oxoglutarate dehydrogenase (succinyl-transferring) (OGDHL) in Felis catus

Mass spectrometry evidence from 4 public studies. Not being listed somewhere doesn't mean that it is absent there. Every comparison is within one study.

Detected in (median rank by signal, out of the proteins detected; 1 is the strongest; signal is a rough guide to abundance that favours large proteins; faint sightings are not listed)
• brain [#520 of 1300 (1 study)]
• renal cortex [#730 of 2600 (1 study)]
• renal medulla [#930 of 2400 (1 study)]
• skeletal muscle [#1200 of 2100 (1 study)]
• oocytes [#1600 of 3200 (1 study)]